Myg1 – UPF0160 protein MYG1, mitochondrial in Cricetulus griseus

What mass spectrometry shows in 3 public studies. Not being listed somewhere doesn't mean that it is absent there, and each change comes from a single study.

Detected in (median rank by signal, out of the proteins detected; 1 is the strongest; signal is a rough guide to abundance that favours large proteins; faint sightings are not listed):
- CHO cells  no. 390 of 1100 (1 study)
- CHO-K1 cells  no. 1400 of 4200 (2 studies, 1100 to 1700)

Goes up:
- concentrated feed (hyperosmolality) vs control medium addition, day 8 — CHO DP-12 cells in fed-batch suspension culture, day 8 — 1.6-fold (n=4)